## PP_1235 (AhpC/TSA family protein) in Pseudomonas putida [Q88NH4]

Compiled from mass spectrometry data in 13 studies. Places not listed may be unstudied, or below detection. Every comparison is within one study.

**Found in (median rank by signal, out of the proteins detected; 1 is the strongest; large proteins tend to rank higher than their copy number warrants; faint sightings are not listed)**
• cultured cells — #870 of 2000 (13 studies, middle half 650 to 950)

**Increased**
• CRISPRi PP_0368+PP_0751+PP_0812 vs control strain — Pseudomonas putida KT2440 CRISPRi strains engineered for isoprenol production — 2.7-fold (n=3)
• CRISPRi PP_0368+PP_0751+PP_4189 vs control strain — Pseudomonas putida KT2440 CRISPRi strains engineered for isoprenol production — 2-fold (n=3)
• CRISPRi PP_0368+PP_0812+PP_0813+PP_0815 vs control strain — Pseudomonas putida KT2440 CRISPRi strains engineered for isoprenol production — 2.3-fold (n=3)
• CRISPRi PP_0368+PP_0812+PP_0814 vs control strain — Pseudomonas putida KT2440 CRISPRi strains engineered for isoprenol production — 2-fold (n=3); this study has 5 more such comparisons

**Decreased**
• acetate vs glucose as carbon source — Pseudomonas putida KT2440 wild-type strain cultures — 12-fold (n=3)
• gacA E197K and fabB L77P double mutant vs parental strain, both grown in 100 mM acetate — genome-reduced Pseudomonas putida KT2440 SEM1.4 cells grown on acetate minimal medium — 1.9-fold (n=4)